## VIT_01s0026g02650 (K Homology domain-containing protein), Vitis vinifera [F6HPQ0]

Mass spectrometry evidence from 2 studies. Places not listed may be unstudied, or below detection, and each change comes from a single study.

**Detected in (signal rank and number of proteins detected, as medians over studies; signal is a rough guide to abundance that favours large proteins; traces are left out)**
- leaf petiole (Vitis vinifera with Grapevine red blotch virus) [no. 990 of 4000 (1 study)]
- leaf [no. 840 of 2300 (1 study)]
- young leaf (Vitis vinifera with Grapevine red blotch virus) [no. 870 of 2400 (1 study)]
- leaf (Vitis vinifera with Grapevine red blotch virus) [no. 900 of 2400 (1 study)]
- young leaf [no. 980 of 2400 (1 study)]
- leaf petiole [no. 1300 of 3900 (1 study)]
- berry mesocarp [no. 850 of 1400 (1 study)]

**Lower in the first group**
- berry mesocarp of Niagara Rosada grapevine | veraison vs pre-veraison | 1.9-fold (n=3)
- berry mesocarp of Niagara Rosada grapevine | post-veraison vs pre-veraison | 4.5-fold (n=3)
- berry mesocarp of Niagara Rosada grapevine | post-veraison vs veraison | 2.2-fold (n=3)